**Protein content of untreated polarized human ARPE-19 retinal pigment epithelial cells (rows 1–487 of 8279)**

ARPE-19 is a spontaneously arising human retinal pigment epithelium cell line commonly used as a model of the RPE layer between the retina and choroid. Here the cells were grown to confluence and differentiated for a week in low-serum medium into polarized monolayers, then lysed whole for proteome analysis. These are the untreated control cultures from a study of the response to bacterial lipopolysaccharide.

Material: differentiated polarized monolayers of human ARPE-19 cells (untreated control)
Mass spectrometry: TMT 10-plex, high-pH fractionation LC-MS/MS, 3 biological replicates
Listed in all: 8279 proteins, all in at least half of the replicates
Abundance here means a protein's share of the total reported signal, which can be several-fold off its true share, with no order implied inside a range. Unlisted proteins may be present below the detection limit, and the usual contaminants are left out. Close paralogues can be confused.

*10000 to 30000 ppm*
gene,protein_id,protein_name
AHNAK,Q09666,Neuroblast differentiation-associated protein AHNAK
MYH9,P35579,Myosin-9
VIM,P08670,Vimentin

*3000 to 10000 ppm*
gene,accession,name
ACTB,P60709,"Actin, cytoplasmic 1"
ACTN1,P12814,Alpha-actinin-1
ACTN4,O43707,Alpha-actinin-4
ANXA2,P07355,Annexin A2
DYNC1H1,Q14204,Cytoplasmic dynein 1 heavy chain 1
ENO1,P06733,Alpha-enolase
FLNA,P21333,Filamin-A
FLNB,O75369,Filamin-B
FLNC,Q14315,Filamin-C
GAPDH,P04406,Glyceraldehyde-3-phosphate dehydrogenase
HSP90B1,P14625,Endoplasmin
HSPA5,P11021,Endoplasmic reticulum chaperone BiP
KRT18,P05783,"Keratin, type I cytoskeletal 18"
MACF1,Q9UPN3,"Microtubule-actin cross-linking factor 1, isoforms 1/2/3/4/5"
PKM,P14618,Pyruvate kinase PKM
PLEC,Q15149,Plectin
SPTAN1,Q13813,"Spectrin alpha chain, non-erythrocytic 1"
SPTBN1,Q01082,"Spectrin beta chain, non-erythrocytic 1"

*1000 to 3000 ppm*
gene_name,accession,protein_name
ACLY,P53396,ATP-citrate synthase
ACTA2,P62736,"Actin, aortic smooth muscle"
AHNAK2,Q8IVF2,Protein AHNAK2
ALDOA,P04075,Fructose-bisphosphate aldolase A
ANXA1,P04083,Annexin A1
ANXA6,P08133,Annexin A6
ATP1A1,P05023,Sodium/potassium-transporting ATPase subunit alpha-1
ATP2B4,P23634,Plasma membrane calcium-transporting ATPase 4
ATP5F1A,P25705,"ATP synthase F(1) complex subunit alpha, mitochondrial"
CALD1,Q05682,Caldesmon
CALM2,H0Y7A7,Calmodulin
CALR,P27797,Calreticulin
CALU,O43852,Calumenin
CANX,P27824,Calnexin
CKAP4,Q07065,Cytoskeleton-associated protein 4
CLTC,A0A087WVQ6,Clathrin heavy chain 1
CTNNA1,P35221,Catenin alpha-1
CTSD,P07339,Cathepsin D
DSP,P15924,Desmoplakin
DST,Q03001,Dystonin
EEA1,Q15075,Early endosome antigen 1
EEF1A1,P68104,Elongation factor 1-alpha 1
EEF2,P13639,Elongation factor 2
EZR,E7EQR4,Ezrin
FASN,P49327,Fatty acid synthase
FN1,P02751,Fibronectin
GOLGB1,Q14789,Golgin subfamily B member 1
GSTP1,P09211,Glutathione S-transferase P
H4C1,P62805,Histone H4
HIST1H2BN,U3KQK0,Histone H2B
HNRNPA1,P09651,Heterogeneous nuclear ribonucleoprotein A1
HNRNPA2B1,P22626,Heterogeneous nuclear ribonucleoproteins A2/B1
HNRNPC,P07910,Heterogeneous nuclear ribonucleoproteins C1/C2
HNRNPM,P52272,Heterogeneous nuclear ribonucleoprotein M
HNRNPR,O43390,Heterogeneous nuclear ribonucleoprotein R
HSP90AA1,P07900,Heat shock protein HSP 90-alpha
HSP90AB1,P08238,Heat shock protein HSP 90-beta
HSPA8,P11142,Heat shock cognate 71 kDa protein
HSPA9,P38646,"Stress-70 protein, mitochondrial"
HSPD1,P10809,"60 kDa heat shock protein, mitochondrial"
ILF3,Q12906,Interleukin enhancer-binding factor 3
IQGAP1,P46940,Ras GTPase-activating-like protein IQGAP1
ITGAV,P06756,Integrin alpha-V
ITGB1,P05556,Integrin beta-1
KTN1,Q86UP2,Kinectin
LDHA,P00338,L-lactate dehydrogenase A chain
LGALS1,P09382,Galectin-1
LMNA,P02545,Prelamin-A/C
LMNB1,P20700,Lamin-B1
LRP1,Q07954,Prolow-density lipoprotein receptor-related protein 1
MAP1B,P46821,Microtubule-associated protein 1B
MAP4,E7EVA0,Microtubule-associated protein
MSN,P26038,Moesin
MVP,Q14764,Major vault protein
MYH10,P35580,Myosin-10
MYL12A,J3QRS3,Myosin regulatory light chain 12A
MYLK,Q15746,"Myosin light chain kinase, smooth muscle"
MYO1C,O00159,Unconventional myosin-Ic
MYOF,Q9NZM1,Myoferlin
NCL,P19338,Nucleolin
NPM1,P06748,Nucleophosmin
NUMA1,Q14980,Nuclear mitotic apparatus protein 1
P4HB,P07237,Protein disulfide-isomerase
PDIA3,P30101,Protein disulfide-isomerase A3
PDIA4,P13667,Protein disulfide-isomerase A4
PGAM1,P18669,Phosphoglycerate mutase 1
PGK1,P00558,Phosphoglycerate kinase 1
PLOD2,O00469,"Procollagen-lysine,2-oxoglutarate 5-dioxygenase 2"
PLS3,P13797,Plastin-3
PRKDC,P78527,DNA-dependent protein kinase catalytic subunit
RANBP2,P49792,E3 SUMO-protein ligase RanBP2
RRBP1,Q9P2E9,Ribosome-binding protein 1
SERPINH1,P50454,Serpin H1
TAGLN,Q01995,Transgelin
TAGLN2,P37802,Transgelin-2
THBS1,P07996,Thrombospondin-1
TKT,P29401,Transketolase
TLN1,Q9Y490,Talin-1
TPI1,P60174,Triosephosphate isomerase
TPM1,P09493,Tropomyosin alpha-1 chain
TPR,P12270,Nucleoprotein TPR
TUBA1C,F5H5D3,Tubulin alpha-1C chain
TUBB4B,P68371,Tubulin beta-4B chain
VCL,P18206,Vinculin
VCP,P55072,Transitional endoplasmic reticulum ATPase
XRCC6,P12956,X-ray repair cross-complementing protein 6
YWHAE,P62258,14-3-3 protein epsilon

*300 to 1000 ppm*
gene_name,accession,protein_name
AARS1,P49588,"Alanine--tRNA ligase, cytoplasmic"
ACADVL,P49748,"Very long-chain specific acyl-CoA dehydrogenase, mitochondrial"
ACIN1,E7EQT4,Apoptotic chromatin condensation inducer in the nucleus
ACO2,Q99798,"Aconitate hydratase, mitochondrial"
ACTR3,P61158,Actin-related protein 3
ADAR,P55265,Double-stranded RNA-specific adenosine deaminase
AFDN,P55196,Afadin
AGRN,O00468,Agrin
AKAP12,Q02952,A-kinase anchor protein 12
AKAP9,Q99996,A-kinase anchor protein 9
ALCAM,Q13740,CD166 antigen
ALDH1A3,P47895,Retinaldehyde dehydrogenase 3
ANXA3,P12429,Annexin A3
ANXA4,P09525,Annexin A4
ANXA5,P08758,Annexin A5
AP1B1,Q10567,AP-1 complex subunit beta-1
AP2A1,O95782,AP-2 complex subunit alpha-1
AP2M1,Q96CW1,AP-2 complex subunit mu
APEX1,P27695,DNA repair nuclease/redox regulator APEX1
ARCN1,B0YIW6,"Archain 1, isoform CRA_a"
ARPC2,O15144,Actin-related protein 2/3 complex subunit 2
ASPH,Q12797,Aspartyl/asparaginyl beta-hydroxylase
ATL3,Q6DD88,Atlastin-3
ATP2A2,P16615,Sarcoplasmic/endoplasmic reticulum calcium ATPase 2
ATP5F1B,P06576,"ATP synthase F(1) complex subunit beta, mitochondrial"
ATP6V1A,P38606,V-type proton ATPase catalytic subunit A
BASP1,P80723,Brain acid soluble protein 1
BCAP31,P51572,B-cell receptor-associated protein 31
BSG,P35613,Basigin
CAND1,Q86VP6,Cullin-associated NEDD8-dissociated protein 1
CAP1,Q01518,Adenylyl cyclase-associated protein 1
CAPN2,P17655,Calpain-2 catalytic subunit
CAPZA1,P52907,F-actin-capping protein subunit alpha-1
CAPZB,B1AK88,"Capping protein (Actin filament) muscle Z-line, beta, isoform CRA_d"
CAST,P20810,Calpastatin
CAVIN1,Q6NZI2,Caveolae-associated protein 1
CCAR2,Q8N163,Cell cycle and apoptosis regulator protein 2
CCT2,P78371,T-complex protein 1 subunit beta
CCT3,P49368,T-complex protein 1 subunit gamma
CCT4,P50991,T-complex protein 1 subunit delta
CCT5,P48643,T-complex protein 1 subunit epsilon
CCT6A,P40227,T-complex protein 1 subunit zeta
CCT7,Q99832,T-complex protein 1 subunit eta
CCT8,P50990,T-complex protein 1 subunit theta
CD44,P16070,CD44 antigen
CDC42BPB,Q9Y5S2,Serine/threonine-protein kinase MRCK beta
CEP170,Q5SW79,Centrosomal protein of 170 kDa
CFL1,E9PK25,Cofilin-1
CGNL1,Q0VF96,Cingulin-like protein 1
CHD4,Q14839,Chromodomain-helicase-DNA-binding protein 4
CKAP5,Q14008,Cytoskeleton-associated protein 5
CLIC4,Q9Y696,Chloride intracellular channel protein 4
CLIP1,P30622,CAP-Gly domain-containing linker protein 1
CNN3,Q15417,Calponin-3
CNOT1,A5YKK6,CCR4-NOT transcription complex subunit 1
COL11A1,P12107,Collagen alpha-1(XI) chain
COL12A1,Q99715,Collagen alpha-1(XII) chain
COMT,P21964,Catechol O-methyltransferase
COPA,P53621,Coatomer subunit alpha
COPB1,P53618,Coatomer subunit beta
COPB2,P35606,Coatomer subunit beta'
COPG1,Q9Y678,Coatomer subunit gamma-1
CORO1C,Q9ULV4,Coronin-1C
COTL1,Q14019,Coactosin-like protein
CRYAB,P02511,Alpha-crystallin B chain
CSDE1,O75534,Cold shock domain-containing protein E1
CSE1L,P55060,Exportin-2
CTNNB1,P35222,Catenin beta-1
CTNND1,C9JZR2,Catenin delta-1
CTSB,P07858,Cathepsin B
CTTN,Q14247,Src substrate cortactin
CUL4B,Q13620,Cullin-4B
CYB5R3,P00387,NADH-cytochrome b5 reductase 3
DBN1,Q16643,Drebrin
DCTN1,Q14203,Dynactin subunit 1
DDB1,Q16531,DNA damage-binding protein 1
DDX1,Q92499,ATP-dependent RNA helicase DDX1
DDX17,Q92841,Probable ATP-dependent RNA helicase DDX17
DDX23,Q9BUQ8,Probable ATP-dependent RNA helicase DDX23
DDX39B,Q13838,Spliceosome RNA helicase DDX39B
DDX3X,O00571,ATP-dependent RNA helicase DDX3X
DDX46,Q7L014,Probable ATP-dependent RNA helicase DDX46
DDX5,J3KTA4,Probable ATP-dependent RNA helicase DDX5
DHX15,O43143,ATP-dependent RNA helicase DHX15
DHX9,Q08211,ATP-dependent RNA helicase A
DLG1,Q12959,Disks large homolog 1
DNAJC13,O75165,DnaJ homolog subfamily C member 13
DPYSL2,Q16555,Dihydropyrimidinase-related protein 2
DPYSL3,Q14195,Dihydropyrimidinase-related protein 3
DSG2,Q14126,Desmoglein-2
EEF1B2,P24534,Elongation factor 1-beta
EEF1D,E9PRY8,Elongation factor 1-delta
EEF1G,P26641,Elongation factor 1-gamma
EFTUD2,Q15029,116 kDa U5 small nuclear ribonucleoprotein component
EGFR,P00533,Epidermal growth factor receptor
EHD1,A0A024R571,EH domain-containing protein 1
EHD2,Q9NZN4,EH domain-containing protein 2
EIF2S2,P20042,Eukaryotic translation initiation factor 2 subunit 2
EIF3A,Q14152,Eukaryotic translation initiation factor 3 subunit A
EIF3B,P55884,Eukaryotic translation initiation factor 3 subunit B
EIF3C,Q99613,Eukaryotic translation initiation factor 3 subunit C
EIF3L,B0QY89,Eukaryotic translation initiation factor 3 subunit L
EIF4A1,P60842,Eukaryotic initiation factor 4A-I
EIF4G1,Q04637,Eukaryotic translation initiation factor 4 gamma 1
EIF4G2,D3DQV9,Eukaryotic translation initiation factor 4 gamma 2
EIF5B,A0A087WUT6,Eukaryotic translation initiation factor 5B
ENO2,P09104,Gamma-enolase
EPB41L2,O43491,Band 4.1-like protein 2
EPB41L3,Q9Y2J2,Band 4.1-like protein 3
EPHA2,P29317,Ephrin type-A receptor 2
EPRS1,P07814,Bifunctional glutamate/proline--tRNA ligase
ERC1,X6RLX0,ELKS/Rab6-interacting/CAST family member 1
ERO1A,Q96HE7,ERO1-like protein alpha
ERP29,P30040,Endoplasmic reticulum resident protein 29
ESYT1,Q9BSJ8,Extended synaptotagmin-1
FAM120A,Q9NZB2,Constitutive coactivator of PPAR-gamma-like protein 1
FAT1,Q14517,Protocadherin Fat 1
FBN1,P35555,Fibrillin-1
FERMT2,Q96AC1,Fermitin family homolog 2
FHL2,J3KNW4,Four and a half LIM domains protein 2
FLII,Q13045,Protein flightless-1 homolog
FTH1,P02794,Ferritin heavy chain
FUBP1,Q96AE4,Far upstream element-binding protein 1
G6PD,P11413,Glucose-6-phosphate 1-dehydrogenase
GALNT2,Q10471,Polypeptide N-acetylgalactosaminyltransferase 2
GANAB,Q14697,Neutral alpha-glucosidase AB
GBE1,Q04446,"1,4-alpha-glucan-branching enzyme"
GBF1,Q92538,Golgi-specific brefeldin A-resistance guanine nucleotide exchange factor 1
GCN1,Q92616,Stalled ribosome sensor GCN1
GDI2,P50395,Rab GDP dissociation inhibitor beta
GLG1,Q92896,Golgi apparatus protein 1
GLS,O94925,"Glutaminase kidney isoform, mitochondrial"
GLUD1,P00367,"Glutamate dehydrogenase 1, mitochondrial"
GNAI2,P04899,Guanine nucleotide-binding protein G(i) subunit alpha-2
GNS,P15586,N-acetylglucosamine-6-sulfatase
GOLGA3,Q08378,Golgin subfamily A member 3
GOLGA4,Q13439,Golgin subfamily A member 4
GOT2,P00505,"Aspartate aminotransferase, mitochondrial"
GPI,P06744,Glucose-6-phosphate isomerase
GSN,P06396,Gelsolin
GTF2I,P78347,General transcription factor II-I
H1-4,P10412,Histone H1.4
H3C1,P68431,Histone H3.1
HADHA,P40939,"Trifunctional enzyme subunit alpha, mitochondrial"
HADHB,P55084,"Trifunctional enzyme subunit beta, mitochondrial"
HDGF,P51858,Hepatoma-derived growth factor
HDLBP,Q00341,Vigilin
HEXB,P07686,Beta-hexosaminidase subunit beta
HK1,P19367,Hexokinase-1
HNRNPA3,P51991,Heterogeneous nuclear ribonucleoprotein A3
HNRNPD,Q14103,Heterogeneous nuclear ribonucleoprotein D0
HNRNPF,P52597,Heterogeneous nuclear ribonucleoprotein F
HNRNPH1,G8JLB6,Heterogeneous nuclear ribonucleoprotein H
HNRNPH2,P55795,Heterogeneous nuclear ribonucleoprotein H2
HNRNPK,P61978,Heterogeneous nuclear ribonucleoprotein K
HNRNPL,P14866,Heterogeneous nuclear ribonucleoprotein L
HNRNPU,Q00839,Heterogeneous nuclear ribonucleoprotein U
HNRNPUL1,Q9BUJ2,Heterogeneous nuclear ribonucleoprotein U-like protein 1
HNRNPUL2,Q1KMD3,Heterogeneous nuclear ribonucleoprotein U-like protein 2
HSD17B4,P51659,Peroxisomal multifunctional enzyme type 2
HSPA1A,P08107,Heat shock 70 kDa protein 1A/1B
HSPA4,P34932,Heat shock 70 kDa protein 4
HSPB1,P04792,Heat shock protein beta-1
HSPG2,P98160,Basement membrane-specific heparan sulfate proteoglycan core protein
HSPH1,Q92598,Heat shock protein 105 kDa
HUWE1,Q7Z6Z7,E3 ubiquitin-protein ligase HUWE1
HYOU1,Q9Y4L1,Hypoxia up-regulated protein 1
IARS1,P41252,"Isoleucine--tRNA ligase, cytoplasmic"
IDH1,O75874,Isocitrate dehydrogenase [NADP] cytoplasmic
IGF2R,P11717,Cation-independent mannose-6-phosphate receptor
IKBIP,Q70UQ0,Inhibitor of nuclear factor kappa-B kinase-interacting protein
ILF2,Q12905,Interleukin enhancer-binding factor 2
IMMT,Q16891,MICOS complex subunit MIC60
IPO5,O00410,Importin-5
ITGA3,P26006,Integrin alpha-3
ITGA6,P23229,Integrin alpha-6
ITGB4,P16144,Integrin beta-4
ITGB5,P18084,Integrin beta-5
ITPR3,Q14573,"Inositol 1,4,5-trisphosphate-gated calcium channel ITPR3"
JUP,P14923,Junction plakoglobin
KHSRP,Q92945,Far upstream element-binding protein 2
KIF5B,P33176,Kinesin-1 heavy chain
KPNB1,Q14974,Importin subunit beta-1
LAMB1,G3XAI2,Laminin subunit beta-1
LARS1,Q9P2J5,"Leucine--tRNA ligase, cytoplasmic"
LDHB,P07195,L-lactate dehydrogenase B chain
LETM1,O95202,Mitochondrial proton/calcium exchanger protein
LIMA1,Q9UHB6,LIM domain and actin-binding protein 1
LIMCH1,Q9UPQ0,LIM and calponin homology domains-containing protein 1
LMAN1,P49257,Protein ERGIC-53
LMNB2,J9JID7,"Lamin B2, isoform CRA_a"
LMO7,E9PMS6,LIM domain only protein 7
LRPPRC,P42704,"Leucine-rich PPR motif-containing protein, mitochondrial"
LTA4H,P09960,Leukotriene A-4 hydrolase
MACROH2A1,O75367,Core histone macro-H2A.1
MATR3,A8MXP9,Matrin-3
MDH2,P40926,"Malate dehydrogenase, mitochondrial"
MIA3,Q5JRA6,Transport and Golgi organization protein 1 homolog
MKI67,P46013,Proliferation marker protein Ki-67
MMP14,P50281,Matrix metalloproteinase-14
MPRIP,H0Y2S9,Myosin phosphatase Rho-interacting protein
MTDH,Q86UE4,Protein LYRIC
MTHFD1,F5H2F4,"C-1-tetrahydrofolate synthase, cytoplasmic"
MYL6,G8JLA2,Myosin light polypeptide 6
MYO18A,Q92614,Unconventional myosin-XVIIIa
MYO1B,O43795,Unconventional myosin-Ib
MYO6,Q9UM54,Unconventional myosin-VI
NARS1,O43776,"Asparagine--tRNA ligase, cytoplasmic"
NASP,P49321,Nuclear autoantigenic sperm protein
NCKAP1,Q9Y2A7,Nck-associated protein 1
NIBAN2,Q96TA1,Protein Niban 2
NME1-NME2,Q32Q12,Nucleoside diphosphate kinase
NNT,Q13423,"NAD(P) transhydrogenase, mitochondrial"
NOMO2,Q5JPE7,BOS complex subunit NOMO2
NONO,Q15233,Non-POU domain-containing octamer-binding protein
NPEPPS,P55786,Puromycin-sensitive aminopeptidase
NSF,P46459,Vesicle-fusing ATPase
NT5E,P21589,5'-nucleotidase
NUCB2,A0A087WSV8,"Nucleobindin 2, isoform CRA_b"
NUDC,Q9Y266,Nuclear migration protein nudC
P4HA1,P13674,Prolyl 4-hydroxylase subunit alpha-1
P4HA2,O15460,Prolyl 4-hydroxylase subunit alpha-2
PA2G4,Q9UQ80,Proliferation-associated protein 2G4
PABPC1,P11940,Polyadenylate-binding protein 1
PALLD,Q8WX93,Palladin
PARP1,P09874,Poly [ADP-ribose] polymerase 1
PCYOX1,Q9UHG3,Prenylcysteine oxidase 1
PDCD6IP,Q8WUM4,Programmed cell death 6-interacting protein
PDIA6,Q15084,Protein disulfide-isomerase A6
PDLIM1,O00151,PDZ and LIM domain protein 1
PDLIM5,Q96HC4,PDZ and LIM domain protein 5
PDLIM7,Q9NR12,PDZ and LIM domain protein 7
PFKP,Q01813,"ATP-dependent 6-phosphofructokinase, platelet type"
PFN1,P07737,Profilin-1
PGM1,P36871,Phosphoglucomutase-1
PGM5,Q15124,Phosphoglucomutase-like protein 5
PLCB4,Q15147,"1-phosphatidylinositol 4,5-bisphosphate phosphodiesterase beta-4"
PLOD1,Q02809,"Procollagen-lysine,2-oxoglutarate 5-dioxygenase 1"
PLXNB2,O15031,Plexin-B2
PPIA,P62937,Peptidyl-prolyl cis-trans isomerase A
PPIB,P23284,Peptidyl-prolyl cis-trans isomerase B
PPL,O60437,Periplakin
PPP1CB,P62140,Serine/threonine-protein phosphatase PP1-beta catalytic subunit
PPP1R12A,O14974,Protein phosphatase 1 regulatory subunit 12A
PPP2R1A,P30153,Serine/threonine-protein phosphatase 2A 65 kDa regulatory subunit A alpha isoform
PRDX1,Q06830,Peroxiredoxin-1
PRDX6,P30041,Peroxiredoxin-6
PRKCA,P17252,Protein kinase C alpha type
PRKCSH,K7ELL7,Glucosidase 2 subunit beta
PRMT1,Q99873,Protein arginine N-methyltransferase 1
PRPF40A,O75400,Pre-mRNA-processing factor 40 homolog A
PRPF8,Q6P2Q9,Pre-mRNA-processing-splicing factor 8
PRRC2C,E7EPN9,Protein PRRC2C
PSAP,B1AVU8,Saposin-D
PSIP1,O75475,PC4 and SFRS1-interacting protein
PSMA7,O14818,Proteasome subunit alpha type-7
PSMC2,P35998,26S proteasome regulatory subunit 7
PSMC5,P62195,26S proteasome regulatory subunit 8
PSMD1,Q99460,26S proteasome non-ATPase regulatory subunit 1
PSMD11,O00231,26S proteasome non-ATPase regulatory subunit 11
PSMD13,Q9UNM6,26S proteasome non-ATPase regulatory subunit 13
PSMD2,Q13200,26S proteasome non-ATPase regulatory subunit 2
PSMD3,O43242,26S proteasome non-ATPase regulatory subunit 3
PTK7,Q13308,Inactive tyrosine-protein kinase 7
PYGL,P06737,"Glycogen phosphorylase, liver form"
QARS1,P47897,Glutamine--tRNA ligase
RAB1A,P62820,Ras-related protein Rab-1A
RAB7A,P51149,Ras-related protein Rab-7a
RACK1,P63244,Small ribosomal subunit protein RACK1
RAD50,Q92878,DNA repair protein RAD50
RAI14,Q9P0K7,Ankycorbin
RARS1,P54136,"Arginine--tRNA ligase, cytoplasmic"
RBMX,P38159,"RNA-binding motif protein, X chromosome"
RCN1,Q15293,Reticulocalbin-1
RNF213,Q63HN8,E3 ubiquitin-protein ligase RNF213
RPL10,P27635,Large ribosomal subunit protein uL16
RPL10A,P62906,Large ribosomal subunit protein uL1
RPL13A,P40429,Large ribosomal subunit protein uL13
RPL17,P18621,Large ribosomal subunit protein uL22
RPL23A,P62750,Large ribosomal subunit protein uL23
RPL3,P39023,Large ribosomal subunit protein uL3
RPL4,P36578,Large ribosomal subunit protein uL4
RPL5,P46777,Large ribosomal subunit protein uL18
RPL6,Q02878,Large ribosomal subunit protein eL6
RPL9,P32969,Large ribosomal subunit protein uL6
RPLP0,P05388,Large ribosomal subunit protein uL10
RPN1,P04843,Dolichyl-diphosphooligosaccharide--protein glycosyltransferase subunit 1
RPN2,P04844,Dolichyl-diphosphooligosaccharide--protein glycosyltransferase subunit 2
RPS11,P62280,Small ribosomal subunit protein uS17
RPS2,P15880,Small ribosomal subunit protein uS5
RPS27A,P62979,Ubiquitin-ribosomal protein eS31 fusion protein
RPS3,P23396,Small ribosomal subunit protein uS3
RPS3A,P61247,Small ribosomal subunit protein eS1
RPS4X,P62701,"Small ribosomal subunit protein eS4, X isoform"
RPS9,P46781,Small ribosomal subunit protein uS4
RPSA,P08865,Small ribosomal subunit protein uS2
RTN4,Q9NQC3,Reticulon-4
RUVBL2,Q9Y230,RuvB-like 2
S100A10,P60903,Protein S100-A10
S100A6,P06703,Protein S100-A6
SACS,Q9NZJ4,Sacsin
SAFB,Q15424,Scaffold attachment factor B1
SEC31A,D6REX3,Protein transport protein Sec31A
SEPTIN11,Q9NVA2,Septin-11
SEPTIN2,Q15019,Septin-2
SEPTIN7,Q16181,Septin-7
SEPTIN9,Q9UHD8,Septin-9
SERBP1,Q8NC51,SERPINE1 mRNA-binding protein 1
SET,Q01105,Protein SET
SF3A1,Q15459,Splicing factor 3A subunit 1
SF3B1,O75533,Splicing factor 3B subunit 1
SF3B2,Q13435,Splicing factor 3B subunit 2
SF3B3,Q15393,Splicing factor 3B subunit 3
SFPQ,P23246,"Splicing factor, proline- and glutamine-rich"
SLC25A24,Q6NUK1,Mitochondrial adenyl nucleotide antiporter SLC25A24
SLC2A1,P11166,"Solute carrier family 2, facilitated glucose transporter member 1"
SLC3A2,P08195,Amino acid transporter heavy chain SLC3A2
SMARCA5,O60264,SWI/SNF-related matrix-associated actin-dependent regulator of chromatin subfamily A member 5
SMARCC2,F8VXC8,SWI/SNF complex subunit SMARCC2
SMC1A,Q14683,Structural maintenance of chromosomes protein 1A
SMC2,O95347,Structural maintenance of chromosomes protein 2
SMC3,Q9UQE7,Structural maintenance of chromosomes protein 3
SND1,Q7KZF4,Staphylococcal nuclease domain-containing protein 1
SNRNP200,O75643,U5 small nuclear ribonucleoprotein 200 kDa helicase
SPARC,D3DQH8,
SPECC1,Q5M775,Cytospin-B
SRRM2,Q9UQ35,Serine/arginine repetitive matrix protein 2
SRRT,Q9BXP5,Serrate RNA effector molecule homolog
SRSF1,J3KTL2,Serine/arginine-rich-splicing factor 1
SSB,P05455,Lupus La protein
ST13,P50502,Hsc70-interacting protein
STIP1,P31948,Stress-induced-phosphoprotein 1
STRAP,Q9Y3F4,Serine-threonine kinase receptor-associated protein
SUPT16H,Q9Y5B9,FACT complex subunit SPT16
SVIL,O95425,Supervillin
SYNCRIP,O60506,Heterogeneous nuclear ribonucleoprotein Q
SYNE1,Q8NF91,Nesprin-1
SYNE2,Q8WXH0,Nesprin-2
TALDO1,P37837,Transaldolase
TCP1,P17987,T-complex protein 1 subunit alpha
TES,Q9UGI8,Testin
TFRC,P02786,Transferrin receptor protein 1
TGFBI,Q15582,Transforming growth factor-beta-induced protein ig-h3
TGM2,P21980,Protein-glutamine gamma-glutamyltransferase 2
THRAP3,Q9Y2W1,Thyroid hormone receptor-associated protein 3
TJP1,Q07157,Tight junction protein 1
TLN2,Q9Y4G6,Talin-2
TMOD3,Q9NYL9,Tropomodulin-3
TNKS1BP1,Q9C0C2,182 kDa tankyrase-1-binding protein
TOMM70,O94826,Mitochondrial import receptor subunit TOM70
TOP1,P11387,DNA topoisomerase 1
TOP2B,Q02880,DNA topoisomerase 2-beta
TPM3,J3KN67,Tropomyosin alpha-3 chain
TRIM28,Q13263,Transcription intermediary factor 1-beta
TUBA1A,Q71U36,Tubulin alpha-1A chain
TUBB,P07437,Tubulin beta chain
TUBB6,Q9BUF5,Tubulin beta-6 chain
TUFM,P49411,"Elongation factor Tu, mitochondrial"
TXNDC5,Q8NBS9,Thioredoxin domain-containing protein 5
TXNRD1,Q16881,"Thioredoxin reductase 1, cytoplasmic"
UACA,Q9BZF9,Uveal autoantigen with coiled-coil domains and ankyrin repeats
UBA1,P22314,Ubiquitin-like modifier-activating enzyme 1
UBR4,Q5T4S7,E3 ubiquitin-protein ligase UBR4
UBTF,P17480,Nucleolar transcription factor 1
UCHL1,P09936,Ubiquitin carboxyl-terminal hydrolase isozyme L1
UGGT1,Q9NYU2,UDP-glucose:glycoprotein glucosyltransferase 1
UPF1,Q92900,Regulator of nonsense transcripts 1
USO1,O60763,General vesicular transport factor p115
USP9X,Q93008,Ubiquitin carboxyl-terminal hydrolase 9X
UTRN,P46939,Utrophin
VARS1,P26640,Valine--tRNA ligase
VDAC1,P21796,Non-selective voltage-gated ion channel VDAC1
VDAC2,P45880,Non-selective voltage-gated ion channel VDAC2
WDR1,O75083,WD repeat-containing protein 1
XPO1,O14980,Exportin-1
XRCC5,P13010,X-ray repair cross-complementing protein 5
YBX1,P67809,Y-box-binding protein 1
YWHAQ,P27348,14-3-3 protein theta
YWHAZ,P63104,14-3-3 protein zeta/delta

Values are shares of the total protein signal, not absolute amounts. Cytoskeletal and adhesion proteins lead the list, including myosin-9, vimentin, AHNAK, filamin A, plectin and alpha-actinin-4, with talin, vinculin and integrin beta-1 also high. Glycolytic enzymes such as pyruvate kinase, enolase, GAPDH, phosphoglycerate kinase and lactate dehydrogenase A, together with the ER chaperones endoplasmin, BiP, protein disulfide-isomerase and calreticulin, also rank near the top. The prominence of vimentin next to keratin 18 fits the mixed epithelial and mesenchymal character of cultured RPE cells.